**myotubularin related protein 9 (MTMR9) in Sus scrofa**

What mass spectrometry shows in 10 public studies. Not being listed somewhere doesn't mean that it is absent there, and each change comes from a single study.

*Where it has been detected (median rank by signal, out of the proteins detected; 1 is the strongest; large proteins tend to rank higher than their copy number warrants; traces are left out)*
- heart | rank 1000 of 2400 (1 study)
- oocytes | rank 950 of 1700 (1 study)
- pituitary gland | rank 1900 of 6400 (1 study)
- cerebral cortex | rank 1800 of 4600 (1 study)
- artery | rank 1300 of 2100 (1 study)
- caudate nucleus | rank 2100 of 5100 (1 study)
- pancreatic ductal organoids | rank 3500 of 8300 (1 study)
- endometrium | rank 2900 of 5100 (1 study)
- left atrium | rank 3200 of 5200 (1 study)
- right atrium | rank 3300 of 5200 (1 study)
- left ventricle | rank 3300 of 5000 (1 study)
- right ventricle | rank 3400 of 5000 (1 study)
- longissimus dorsi muscle | rank 3500 of 5100 (1 study)
- pancreas | rank 4500 of 6900 (1 study)